== SAUSA300_1161 Ribosomal protein L7Ae, Staphylococcus aureus ==

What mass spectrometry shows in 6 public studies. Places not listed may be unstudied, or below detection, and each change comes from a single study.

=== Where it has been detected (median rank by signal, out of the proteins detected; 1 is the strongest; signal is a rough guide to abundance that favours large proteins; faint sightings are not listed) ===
- cultured cells [no. 950 of 1500 (5 studies, 840 to 1200)]

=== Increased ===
- 16 h vs 3 h of growth, in secreted proteins from Staphylococcus aureus USA300 LAC cultures grown in TSB: 1.7-fold (n=4)

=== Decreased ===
- cefazolin (16 µg/mL) vs untreated, in Staphylococcus aureus USA300 JE2 cultures in BHI broth: 1.9-fold (n=3)
- growth on bovine serum vs growth on BHI, in Staphylococcus aureus JE2 (MRSA) cultures grown on agar: 3.7-fold (n=5)
- growth in milk vs growth on BHI, in Staphylococcus aureus JE2 (MRSA) cultures grown on agar: 3.6-fold (n=5)